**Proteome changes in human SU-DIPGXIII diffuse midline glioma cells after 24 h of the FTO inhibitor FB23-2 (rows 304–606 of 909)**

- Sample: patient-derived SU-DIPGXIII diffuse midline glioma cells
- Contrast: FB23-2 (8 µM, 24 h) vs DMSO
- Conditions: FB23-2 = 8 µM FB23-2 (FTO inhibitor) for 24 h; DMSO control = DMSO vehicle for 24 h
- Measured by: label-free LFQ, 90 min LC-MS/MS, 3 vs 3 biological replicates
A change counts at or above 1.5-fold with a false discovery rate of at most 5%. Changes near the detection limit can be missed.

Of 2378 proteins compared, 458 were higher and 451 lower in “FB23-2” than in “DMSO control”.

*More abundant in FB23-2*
{"gene": "RCN1", "fold change": "2.4×", "same direction in": "3/3"}
{"gene": "ERAP1", "fold change": "2.4×", "same direction in": "3/3"}
{"gene": "EPHX1", "fold change": "2.4×", "same direction in": "3/3"}
{"gene": "SOAT1", "fold change": "2.4×", "same direction in": "3/3"}
{"gene": "MOGS", "fold change": "2.4×", "same direction in": "3/3"}
{"gene": "MEST", "fold change": "2.4×", "same direction in": "3/3"}
{"gene": "NUCB1", "fold change": "2.4×", "same direction in": "3/3"}
{"gene": "EGLN1", "fold change": "2.4×", "same direction in": "3/3"}
{"gene": "BCAP31", "fold change": "2.4×", "same direction in": "3/3"}
{"gene": "TFAM", "fold change": "2.4×", "same direction in": "3/3"}
{"gene": "PGRMC2", "fold change": "2.4×", "same direction in": "3/3"}
{"gene": "HIBCH", "fold change": "2.4×", "same direction in": "3/3"}
{"gene": "KHDRBS3", "fold change": "2.4×", "same direction in": "3/3"}
{"gene": "LMAN2", "fold change": "2.4×", "same direction in": "3/3"}
{"gene": "DNAJC3", "fold change": "2.4×", "same direction in": "3/3"}
{"gene": "ARL6IP5", "fold change": "2.3×", "same direction in": "3/3"}
{"gene": "CLGN", "fold change": "2.3×", "same direction in": "3/3"}
{"gene": "ATP5F1A", "fold change": "2.3×", "same direction in": "3/3"}
{"gene": "GATM", "fold change": "2.3×", "same direction in": "3/3"}
{"gene": "RCN2", "fold change": "2.3×", "same direction in": "3/3"}
{"gene": "GALNT7", "fold change": "2.3×", "same direction in": "3/3"}
{"gene": "MPC1", "fold change": "2.3×", "same direction in": "3/3"}
{"gene": "TXNDC5", "fold change": "2.3×", "same direction in": "3/3"}
{"gene": "HEXB", "fold change": "2.3×", "same direction in": "3/3"}
{"gene": "ERLIN2", "fold change": "2.3×", "same direction in": "3/3"}
{"gene": "SSR4", "fold change": "2.3×", "same direction in": "3/3"}
{"gene": "NDUFB9", "fold change": "2.3×", "same direction in": "3/3"}
{"gene": "PDK3", "fold change": "2.3×", "same direction in": "3/3"}
{"gene": "TAF15", "fold change": "2.3×", "same direction in": "3/3"}
{"gene": "ECHS1", "fold change": "2.3×", "same direction in": "3/3"}
{"gene": "VAPB", "fold change": "2.3×", "same direction in": "3/3"}
{"gene": "HSPA5", "fold change": "2.3×", "same direction in": "3/3"}
{"gene": "ERP29", "fold change": "2.3×", "same direction in": "3/3"}
{"gene": "CYB5R3", "fold change": "2.3×", "same direction in": "3/3"}
{"gene": "ABHD10", "fold change": "2.3×", "same direction in": "3/3"}
{"gene": "NUCB2", "fold change": "2.3×", "same direction in": "3/3"}
{"gene": "SHMT2", "fold change": "2.3×", "same direction in": "3/3"}
{"gene": "ATP2A2", "fold change": "2.3×", "same direction in": "3/3"}
{"gene": "AFG3L2", "fold change": "2.3×", "same direction in": "3/3"}
{"gene": "ATP5PB", "fold change": "2.3×", "same direction in": "3/3"}
{"gene": "HSP90B1", "fold change": "2.3×", "same direction in": "3/3"}
{"gene": "SLC25A4", "fold change": "2.3×", "same direction in": "3/3"}
{"gene": "HYOU1", "fold change": "2.3×", "same direction in": "3/3"}
{"gene": "MESD", "fold change": "2.3×", "same direction in": "3/3"}
{"gene": "HSPE1", "fold change": "2.2×", "same direction in": "3/3"}
{"gene": "PDIA2", "fold change": "2.2×", "same direction in": "3/3"}
{"gene": "IGFBP2", "fold change": "2.2×", "same direction in": "3/3"}
{"gene": "ZMPSTE24", "fold change": "2.2×", "same direction in": "3/3"}
{"gene": "CTSD", "fold change": "2.2×", "same direction in": "3/3"}
{"gene": "RTN4", "fold change": "2.2×", "same direction in": "3/3"}
{"gene": "PDIA6", "fold change": "2.2×", "same direction in": "3/3"}
{"gene": "UQCRB", "fold change": "2.2×", "same direction in": "3/3"}
{"gene": "SDF4", "fold change": "2.2×", "same direction in": "3/3"}
{"gene": "PIGS", "fold change": "2.2×", "same direction in": "3/3"}
{"gene": "DDOST", "fold change": "2.2×", "same direction in": "3/3"}
{"gene": "DDX23", "fold change": "2.2×", "same direction in": "3/3"}
{"gene": "TIMM9", "fold change": "2.2×", "same direction in": "3/3"}
{"gene": "PCK2", "fold change": "2.2×", "same direction in": "3/3"}
{"gene": "C1QBP", "fold change": "2.2×", "same direction in": "3/3"}
{"gene": "DBN1", "fold change": "2.2×", "same direction in": "3/3"}
{"gene": "TST", "fold change": "2.2×", "same direction in": "3/3"}
{"gene": "TECR", "fold change": "2.2×", "same direction in": "3/3"}
{"gene": "RBMX", "fold change": "2.2×", "same direction in": "3/3"}
{"gene": "LSS", "fold change": "2.1×", "same direction in": "3/3"}
{"gene": "EBP", "fold change": "2.1×", "same direction in": "3/3"}
{"gene": "H4C1", "fold change": "2.1×", "same direction in": "3/3"}
{"gene": "SIN3A", "fold change": "2.1×", "same direction in": "3/3"}
{"gene": "NSDHL", "fold change": "2.1×", "same direction in": "3/3"}
{"gene": "CBX5", "fold change": "2.1×", "same direction in": "3/3"}
{"gene": "ACAT1", "fold change": "2.1×", "same direction in": "3/3"}
{"gene": "TIMM50", "fold change": "2.1×", "same direction in": "3/3"}
{"gene": "LETM1", "fold change": "2.1×", "same direction in": "3/3"}
{"gene": "CCDC47", "fold change": "2.1×", "same direction in": "3/3"}
{"gene": "ECH1", "fold change": "2.1×", "same direction in": "3/3"}
{"gene": "GLUD1/GLUD2", "fold change": "2.1×", "same direction in": "3/3"}
{"gene": "ALDH2", "fold change": "2.1×", "same direction in": "3/3"}
{"gene": "ACOX1", "fold change": "2.1×", "same direction in": "3/3"}
{"gene": "NME4", "fold change": "2.1×", "same direction in": "3/3"}
{"gene": "ATP5F1B", "fold change": "2.1×", "same direction in": "3/3"}
{"gene": "GANAB", "fold change": "2.1×", "same direction in": "3/3"}
{"gene": "SEL1L", "fold change": "2.1×", "same direction in": "3/3"}
{"gene": "TRAP1", "fold change": "2.1×", "same direction in": "3/3"}
{"gene": "SREK1", "fold change": "2.1×", "same direction in": "3/3"}
{"gene": "MIA3", "fold change": "2.1×", "same direction in": "3/3"}
{"gene": "ODR4", "fold change": "2.1×", "same direction in": "3/3"}
{"gene": "DNAJB11", "fold change": "2.1×", "same direction in": "3/3"}
{"gene": "ATP5PO", "fold change": "2.1×", "same direction in": "3/3"}
{"gene": "LRPAP1", "fold change": "2.1×", "same direction in": "3/3"}
{"gene": "PDHB", "fold change": "2.1×", "same direction in": "3/3"}
{"gene": "MANF", "fold change": "2.1×", "same direction in": "3/3"}
{"gene": "POR", "fold change": "2.1×", "same direction in": "3/3"}
{"gene": "OGDH", "fold change": "2.1×", "same direction in": "3/3"}
{"gene": "HMGN1", "fold change": "2.1×", "same direction in": "3/3"}
{"gene": "COLGALT1", "fold change": "2×", "same direction in": "3/3"}
{"gene": "PHB1", "fold change": "2×", "same direction in": "3/3"}
{"gene": "OS9", "fold change": "2×", "same direction in": "3/3"}
{"gene": "LMAN1", "fold change": "2×", "same direction in": "3/3"}
{"gene": "SLC25A1", "fold change": "2×", "same direction in": "3/3"}
{"gene": "PREB", "fold change": "2×", "same direction in": "3/3"}
{"gene": "ATP5MK", "fold change": "2×", "same direction in": "3/3"}
{"gene": "STT3B", "fold change": "2×", "same direction in": "3/3"}
{"gene": "HSPD1", "fold change": "2×", "same direction in": "3/3"}
{"gene": "PDHA1", "fold change": "2×", "same direction in": "3/3"}
{"gene": "NDUFAF2", "fold change": "2×", "same direction in": "3/3"}
{"gene": "TOMM40", "fold change": "2×", "same direction in": "3/3"}
{"gene": "TMED4", "fold change": "2×", "same direction in": "3/3"}
{"gene": "ATP5MG", "fold change": "2×", "same direction in": "3/3"}
{"gene": "ACAD9", "fold change": "2×", "same direction in": "3/3"}
{"gene": "PCCA", "fold change": "2×", "same direction in": "3/3"}
{"gene": "TMX1", "fold change": "2×", "same direction in": "3/3"}
{"gene": "SLC25A5", "fold change": "2×", "same direction in": "3/3"}
{"gene": "SEC63", "fold change": "2×", "same direction in": "3/3"}
{"gene": "CANX", "fold change": "2×", "same direction in": "3/3"}
{"gene": "COX6C", "fold change": "2×", "same direction in": "3/3"}
{"gene": "TMEM30A", "fold change": "2×", "same direction in": "3/3"}
{"gene": "RCC1", "fold change": "2×", "same direction in": "3/3"}
{"gene": "RPN1", "fold change": "2×", "same direction in": "3/3"}
{"gene": "COX5B", "fold change": "2×", "same direction in": "3/3"}
{"gene": "LAMB2", "fold change": "2×", "same direction in": "3/3"}
{"gene": "HNRNPA2B1", "fold change": "2×", "same direction in": "3/3"}
{"gene": "ECI2", "fold change": "2×", "same direction in": "3/3"}
{"gene": "GRPEL1", "fold change": "2×", "same direction in": "3/3"}
{"gene": "RBBP6", "fold change": "2×", "same direction in": "3/3"}
{"gene": "PGK1", "fold change": "2×", "same direction in": "3/3"}
{"gene": "CS", "fold change": "1.9×", "same direction in": "3/3"}
{"gene": "GLG1", "fold change": "1.9×", "same direction in": "3/3"}

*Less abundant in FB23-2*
{"symbol": "MAP2K1", "fold change": "2.1×", "same direction in": "3/3"}
{"symbol": "DDX20", "fold change": "2.1×", "same direction in": "3/3"}
{"symbol": "UPF1", "fold change": "2.1×", "same direction in": "3/3"}
{"symbol": "ZC3H15", "fold change": "2.1×", "same direction in": "3/3"}
{"symbol": "NAA50", "fold change": "2.1×", "same direction in": "3/3"}
{"symbol": "TSR1", "fold change": "2.1×", "same direction in": "2/2"}
{"symbol": "EIF5A/EIF5AL1/EIF5A2", "fold change": "2.1×", "same direction in": "3/3"}
{"symbol": "CAMSAP1", "fold change": "2.1×", "same direction in": "2/2"}
{"symbol": "GART", "fold change": "2.1×", "same direction in": "3/3"}
{"symbol": "CHORDC1", "fold change": "2.1×", "same direction in": "3/3"}
{"symbol": "EIF2B1", "fold change": "2.1×", "same direction in": "3/3"}
{"symbol": "NUBP2", "fold change": "2.1×", "same direction in": "3/3"}
{"symbol": "TSNAX", "fold change": "2.1×", "same direction in": "3/3"}
{"symbol": "PUM1", "fold change": "2.1×", "same direction in": "3/3"}
{"symbol": "UBQLN4", "fold change": "2.1×", "same direction in": "3/3"}
{"symbol": "KIF21A", "fold change": "2.1×", "same direction in": "3/3"}
{"symbol": "PSMD10", "fold change": "2.1×", "same direction in": "3/3"}
{"symbol": "IPO7", "fold change": "2×", "same direction in": "3/3"}
{"symbol": "PTK7", "fold change": "2×", "same direction in": "3/3"}
{"symbol": "BTF3", "fold change": "2×", "same direction in": "3/3"}
{"symbol": "HYPK", "fold change": "2×", "same direction in": "2/2"}
{"symbol": "HBS1L", "fold change": "2×", "same direction in": "3/3"}
{"symbol": "SSBP3/SSBP2", "fold change": "2×", "same direction in": "2/2"}
{"symbol": "EIF2B3", "fold change": "2×", "same direction in": "3/3"}
{"symbol": "ARMC6", "fold change": "2×", "same direction in": "2/2"}
{"symbol": "TBCD", "fold change": "2×", "same direction in": "3/3"}
{"symbol": "OGT", "fold change": "2×", "same direction in": "3/3"}
{"symbol": "NHLRC2", "fold change": "2×", "same direction in": "3/3"}
{"symbol": "TPT1", "fold change": "2×", "same direction in": "2/2"}
{"symbol": "IMPDH2", "fold change": "2×", "same direction in": "3/3"}
{"symbol": "DNM2", "fold change": "2×", "same direction in": "3/3"}
{"symbol": "RAP1GDS1", "fold change": "2×", "same direction in": "3/3"}
{"symbol": "SNX5", "fold change": "2×", "same direction in": "3/3"}
{"symbol": "NOSIP", "fold change": "2×", "same direction in": "3/3"}
{"symbol": "MED1", "fold change": "2×", "same direction in": "3/3"}
{"symbol": "NACA", "fold change": "2×", "same direction in": "3/3"}
{"symbol": "PPP6C", "fold change": "2×", "same direction in": "2/2"}
{"symbol": "RANBP1", "fold change": "2×", "same direction in": "3/3"}
{"symbol": "UBE2G2", "fold change": "1.9×", "same direction in": "2/2"}
{"symbol": "CNN2", "fold change": "1.9×", "same direction in": "3/3"}
{"symbol": "GSTM1/GSTM5", "fold change": "1.9×", "same direction in": "3/3"}
{"symbol": "NMT1", "fold change": "1.9×", "same direction in": "3/3"}
{"symbol": "MAT2B", "fold change": "1.9×", "same direction in": "3/3"}
{"symbol": "METTL3", "fold change": "1.9×", "same direction in": "2/2"}
{"symbol": "AHSA1", "fold change": "1.9×", "same direction in": "3/3"}
{"symbol": "UBA6", "fold change": "1.9×", "same direction in": "2/2"}
{"symbol": "RPA2", "fold change": "1.9×", "same direction in": "3/3"}
{"symbol": "RAN", "fold change": "1.9×", "same direction in": "3/3"}
{"symbol": "RANGAP1", "fold change": "1.9×", "same direction in": "3/3"}
{"symbol": "HOMER3", "fold change": "1.9×", "same direction in": "2/2"}
{"symbol": "MTHFD1", "fold change": "1.9×", "same direction in": "3/3"}
{"symbol": "TTI1", "fold change": "1.9×", "same direction in": "2/2"}
{"symbol": "RNH1", "fold change": "1.9×", "same direction in": "3/3"}
{"symbol": "ATIC", "fold change": "1.9×", "same direction in": "3/3"}
{"symbol": "HDAC7", "fold change": "1.9×", "same direction in": "2/2"}
{"symbol": "DNAJA1", "fold change": "1.9×", "same direction in": "3/3"}
{"symbol": "PEA15", "fold change": "1.9×", "same direction in": "2/2"}
{"symbol": "LARP4", "fold change": "1.8×", "same direction in": "2/2"}
{"symbol": "PCM1", "fold change": "1.8×", "same direction in": "3/3"}
{"symbol": "LIN7C/LIN7A", "fold change": "1.8×", "same direction in": "3/3"}
{"symbol": "ADK", "fold change": "1.8×", "same direction in": "3/3"}
{"symbol": "WARS1", "fold change": "1.8×", "same direction in": "3/3"}
{"symbol": "SKIC2", "fold change": "1.8×", "same direction in": "3/3"}
{"symbol": "RPS23", "fold change": "1.8×", "same direction in": "3/3"}
{"symbol": "PAK2", "fold change": "1.8×", "same direction in": "3/3"}
{"symbol": "COMMD9", "fold change": "1.8×", "same direction in": "3/3"}
{"symbol": "RPL14", "fold change": "1.8×", "same direction in": "3/3"}
{"symbol": "NAA10", "fold change": "1.8×", "same direction in": "3/3"}
{"symbol": "MAGED2", "fold change": "1.8×", "same direction in": "3/3"}
{"symbol": "RSU1", "fold change": "1.8×", "same direction in": "2/2"}
{"symbol": "GNL1", "fold change": "1.8×", "same direction in": "3/3"}
{"symbol": "CBS", "fold change": "1.8×", "same direction in": "3/3"}
{"symbol": "ATXN10", "fold change": "1.8×", "same direction in": "3/3"}
{"symbol": "RNF114", "fold change": "1.8×", "same direction in": "2/2"}
{"symbol": "ABCF1", "fold change": "1.8×", "same direction in": "3/3"}
{"symbol": "YBX3", "fold change": "1.8×", "same direction in": "2/2"}
{"symbol": "G6PD", "fold change": "1.8×", "same direction in": "3/3"}
{"symbol": "DYNC1LI1", "fold change": "1.8×", "same direction in": "3/3"}
{"symbol": "PHGDH", "fold change": "1.8×", "same direction in": "3/3"}
{"symbol": "DNAJB1", "fold change": "1.8×", "same direction in": "3/3"}
{"symbol": "RRM1", "fold change": "1.8×", "same direction in": "3/3"}
{"symbol": "CDKN2C", "fold change": "1.8×", "same direction in": "2/2"}
{"symbol": "RPS10", "fold change": "1.8×", "same direction in": "3/3"}
{"symbol": "BZW2", "fold change": "1.8×", "same direction in": "3/3"}
{"symbol": "ADSL", "fold change": "1.8×", "same direction in": "3/3"}
{"symbol": "FLII", "fold change": "1.8×", "same direction in": "3/3"}
{"symbol": "EARS2", "fold change": "1.8×", "same direction in": "3/3"}
{"symbol": "VPS29", "fold change": "1.8×", "same direction in": "3/3"}
{"symbol": "GSPT1", "fold change": "1.8×", "same direction in": "3/3"}
{"symbol": "ARHGAP17", "fold change": "1.8×", "same direction in": "2/2"}
{"symbol": "PAIP1", "fold change": "1.8×", "same direction in": "2/2"}
{"symbol": "TXLNA", "fold change": "1.8×", "same direction in": "3/3"}
{"symbol": "TRMT6", "fold change": "1.8×", "same direction in": "2/2"}
{"symbol": "CBFB", "fold change": "1.8×", "same direction in": "2/2"}
{"symbol": "RPL31", "fold change": "1.8×", "same direction in": "3/3"}
{"symbol": "SRPK1", "fold change": "1.8×", "same direction in": "3/3"}
{"symbol": "COPS6", "fold change": "1.7×", "same direction in": "3/3"}
{"symbol": "REPS1", "fold change": "1.7×", "same direction in": "2/2"}
{"symbol": "CTPS1", "fold change": "1.7×", "same direction in": "3/3"}
{"symbol": "SRM", "fold change": "1.7×", "same direction in": "3/3"}
{"symbol": "APRT", "fold change": "1.7×", "same direction in": "3/3"}
{"symbol": "RFC3", "fold change": "1.7×", "same direction in": "3/3"}
{"symbol": "RPL24", "fold change": "1.7×", "same direction in": "3/3"}
{"symbol": "PFDN5", "fold change": "1.7×", "same direction in": "3/3"}
{"symbol": "NUBP1", "fold change": "1.7×", "same direction in": "2/2"}
{"symbol": "ZC3HAV1L", "fold change": "1.7×", "same direction in": "2/2"}
{"symbol": "ARPC1A", "fold change": "1.7×", "same direction in": "3/3"}
{"symbol": "NUDC", "fold change": "1.7×", "same direction in": "3/3"}
{"symbol": "EEF2", "fold change": "1.7×", "same direction in": "3/3"}
{"symbol": "EIF4A1", "fold change": "1.7×", "same direction in": "3/3"}
{"symbol": "TAB1", "fold change": "1.7×", "same direction in": "2/2"}
{"symbol": "RNPEP", "fold change": "1.7×", "same direction in": "3/3"}
{"symbol": "TRAFD1", "fold change": "1.7×", "same direction in": "3/3"}
{"symbol": "QTRT2", "fold change": "1.7×", "same direction in": "3/3"}
{"symbol": "DNM1L", "fold change": "1.7×", "same direction in": "3/3"}
{"symbol": "HDLBP", "fold change": "1.7×", "same direction in": "3/3"}
{"symbol": "ADSS2", "fold change": "1.7×", "same direction in": "3/3"}
{"symbol": "PRPS2", "fold change": "1.7×", "same direction in": "3/3"}
{"symbol": "HSPB1", "fold change": "1.7×", "same direction in": "3/3"}
{"symbol": "VTA1", "fold change": "1.7×", "same direction in": "3/3"}
{"symbol": "TSN", "fold change": "1.7×", "same direction in": "3/3"}
{"symbol": "GIT1", "fold change": "1.7×", "same direction in": "3/3"}
{"symbol": "SKP1", "fold change": "1.7×", "same direction in": "3/3"}
{"symbol": "GCN1", "fold change": "1.7×", "same direction in": "3/3"}
{"symbol": "PNMA2", "fold change": "1.7×", "same direction in": "3/3"}
{"symbol": "ACOT7", "fold change": "1.7×", "same direction in": "3/3"}
{"symbol": "EIF4G1", "fold change": "1.7×", "same direction in": "3/3"}

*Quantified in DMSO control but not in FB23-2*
{"symbol": "ARFGAP2", "replicates detected": "3/3"}
{"symbol": "FIP1L1", "replicates detected": "3/3"}
{"symbol": "CWF19L1", "replicates detected": "3/3"}
{"symbol": "SULT1A1/SULT1A2", "replicates detected": "3/3"}
{"symbol": "PPP4R1", "replicates detected": "3/3"}
{"symbol": "CDC73", "replicates detected": "3/3"}
{"symbol": "CCDC88A", "replicates detected": "3/3"}
{"symbol": "CDC20", "replicates detected": "3/3"}
{"symbol": "FTH1", "replicates detected": "3/3"}
{"symbol": "FARP1", "replicates detected": "3/3"}
{"symbol": "CYFIP2", "replicates detected": "3/3"}
{"symbol": "PKN2", "replicates detected": "3/3"}
{"symbol": "SPAG5", "replicates detected": "3/3"}
{"symbol": "PREX1", "replicates detected": "3/3"}
{"symbol": "BOP1", "replicates detected": "3/3"}
{"symbol": "EFL1", "replicates detected": "3/3"}
{"symbol": "REXO2", "replicates detected": "3/3"}
{"symbol": "PPP1R11", "replicates detected": "3/3"}
{"symbol": "CAND2", "replicates detected": "3/3"}
{"symbol": "PJA2", "replicates detected": "3/3"}
{"symbol": "RBM22", "replicates detected": "3/3"}
{"symbol": "EP300", "replicates detected": "3/3"}
{"symbol": "SUPV3L1", "replicates detected": "3/3"}
{"symbol": "NUF2", "replicates detected": "3/3"}
{"symbol": "MRPS18C", "replicates detected": "3/3"}
{"symbol": "WNK1", "replicates detected": "3/3"}
{"symbol": "SEC61A2", "replicates detected": "3/3"}
{"symbol": "USP13", "replicates detected": "3/3"}
{"symbol": "RTCA", "replicates detected": "3/3"}
{"symbol": "GORASP2", "replicates detected": "3/3"}
{"symbol": "BUB1B", "replicates detected": "3/3"}
{"symbol": "ANK3", "replicates detected": "3/3"}
{"symbol": "CDR2", "replicates detected": "3/3"}
{"symbol": "OSBPL3", "replicates detected": "3/3"}
{"symbol": "TRNT1", "replicates detected": "3/3"}
{"symbol": "TIMELESS", "replicates detected": "3/3"}
{"symbol": "POLR1A", "replicates detected": "3/3"}
{"symbol": "ZNF143", "replicates detected": "3/3"}
{"symbol": "SMPD4", "replicates detected": "3/3"}
{"symbol": "ARF5", "replicates detected": "3/3"}
{"symbol": "ACBD6", "replicates detected": "3/3"}
{"symbol": "EIF2D", "replicates detected": "3/3"}
{"symbol": "DPH2", "replicates detected": "3/3"}
{"symbol": "HDAC4", "replicates detected": "3/3"}
{"symbol": "QPRT", "replicates detected": "3/3"}
{"symbol": "INTS9", "replicates detected": "3/3"}
{"symbol": "TES", "replicates detected": "3/3"}
{"symbol": "OARD1", "replicates detected": "3/3"}
{"symbol": "RBM19", "replicates detected": "3/3"}
{"symbol": "RAB3IP", "replicates detected": "3/3"}